Nox4 (NADPH oxidase 4), Mus musculus [Q9JHI8]

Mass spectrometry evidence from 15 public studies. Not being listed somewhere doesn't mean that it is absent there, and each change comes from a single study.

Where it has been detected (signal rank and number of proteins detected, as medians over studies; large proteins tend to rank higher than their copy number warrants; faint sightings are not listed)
- thoracic aorta | no. 1700 of 7900 (1 study)
- kidney tubules | no. 2400 of 6100 (2 studies, 2100 to 2700)
- kidney | no. 3300 of 7400 (7 studies, 880 to 4400)
- lung | no. 4700 of 9100 (3 studies, 1400 to 6500)
- brain | no. 6600 of 11000 (1 study)
- liver | no. 6900 of 11000 (1 study)

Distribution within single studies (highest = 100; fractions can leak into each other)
- kidney 100, brain 38, liver 31

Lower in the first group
- whole aorta of Srf-floxed mice treated with tamoxifen | smooth muscle Srf knockout vs Cre-negative control | 1.7x (n=6)
- superior mesenteric artery of 14-week-old mice | smooth muscle-specific LRP1 knockout vs wild type | quantified only in wild type (n=4)

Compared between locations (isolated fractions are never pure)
- Mus musculus | kidney vs brain | 2.6x higher (n=2)
- Mus musculus nuclear extract | kidney vs liver, ZT10 | quantified only in Kidney ZT10 (n=3)
- Mus musculus nuclear extract | lung vs liver, ZT10 | quantified only in Lung ZT10 (n=3)